Title: Arabidopsis thaliana DIT1 (Dicarboxylate transporter 1, chloroplastic)

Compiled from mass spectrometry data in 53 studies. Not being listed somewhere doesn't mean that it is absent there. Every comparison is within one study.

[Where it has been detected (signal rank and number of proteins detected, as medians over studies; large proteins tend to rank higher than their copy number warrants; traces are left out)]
- shoot: #430 of 4400 (5 studies, 130 to 540)
- rosette: #330 of 2700 (4 studies, 290 to 460)
- root: #680 of 5700 (6 studies, 140 to 1200)
- seedling (Arabidopsis thaliana with Actinacidiphila bryophytorum): #560 of 2400 (1 study)
- seedling: #730 of 3800 (15 studies, middle half 520 to 1200)
- whole plant: #880 of 4600 (5 studies, 390 to 3200)
- seedling (Arabidopsis thaliana with Actinacidiphila cocklensis): #640 of 2400 (1 study)
- cell suspension culture: #940 of 4800 (1 study)
- seed: #1600 of 7800 (1 study)
- cultured cells: #1200 of 3500 (3 studies, 730 to 2100)
- leaf: #1100 of 2800 (9 studies, middle half 1000 to 1200)
- leaf epidermis (Arabidopsis thaliana with Fusarium graminearum): #1800 of 3600 (1 study)
- leaf epidermis: #2000 of 3700 (1 study)

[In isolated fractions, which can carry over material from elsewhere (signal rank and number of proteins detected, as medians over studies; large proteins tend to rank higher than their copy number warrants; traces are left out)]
- leaf, membranes: #120 of 1500 (1 study)
- shoot, thylakoids: #280 of 2600 (1 study)
- chloroplasts: #250 of 2000 (2 studies, 69 to 420)
- seed, polysomes: #770 of 5300 (1 study)
- leaf, thylakoid membranes: #480 of 2000 (1 study)
- seed, monosomes: #1200 of 6300 (1 study)

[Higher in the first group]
- whole seedlings of Arabidopsis thaliana Col-0 grown 3 days in the dark | 72 h white light vs 0 h (etiolated) | 2.1x (n=3)
- whole seedlings of Arabidopsis thaliana Col-0 grown 3 days in the dark | 96 h white light vs 0 h (etiolated) | 2.4x (n=3)

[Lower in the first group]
- leaves of 28-day-old Arabidopsis thaliana plants | pNHP2 line vs wild type | 1.6x (n=3)
- 3-day-old Arabidopsis thaliana seedlings | bpg2-2 mutant vs wild type | 2x (n=3)
- 3-day-old Arabidopsis thaliana seedlings | bpg2 mutant with heterozygous uS10c deletion vs wild type | 3.2x (n=3)
- seedlings of Arabidopsis thaliana Col-0 | 150 mM NaCl for 2 days vs untreated, in Col-0 | 1.7x (n=3)
- 6-day-old Arabidopsis thaliana Col-0 seedlings | lincomycin vs untreated, in Col-0 | 8.4x (n=3)
- 6-day-old Arabidopsis thaliana gun1-102 mutant seedlings | lincomycin vs untreated, in gun1-102 mutant | 5.3x (n=3)
- whole Arabidopsis thaliana plants | var1-1 mutant vs wild type, under cold stress at 12 °C | 3.6x (n=3)
- Arabidopsis thaliana Col-0 plants | carbon starvation vs control with carbon | 1.9x (n=4)
- Arabidopsis thaliana Col-0 plants | nitrogen starvation vs control with nitrogen | 4.2x (n=4)
- Arabidopsis thaliana plants | nitrogen starvation vs control with nitrogen, in atg5 knockout | 2.4x (n=4)
- Arabidopsis thaliana plants | carbon starvation vs control with carbon, in atg7 knockout | 1.7x (n=4); this study has 2 more such comparisons

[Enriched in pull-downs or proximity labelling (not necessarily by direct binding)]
- anti-GFP pull-downs from three-week-old Arabidopsis thaliana plants | SWP73B-YFP pull-down vs YFP-only control | 3.4x (n=6)
- anti-GFP pull-downs from three-week-old Arabidopsis thaliana plants | SWP73A-YFP pull-down vs YFP-only control | 2.4x (n=6)
- anti-GFP pull-downs from 3-week-old Arabidopsis thaliana plants | AtMC3-GFP pull-down vs wild-type (no GFP) pull-down, both well-watered | 4.2x (n=4)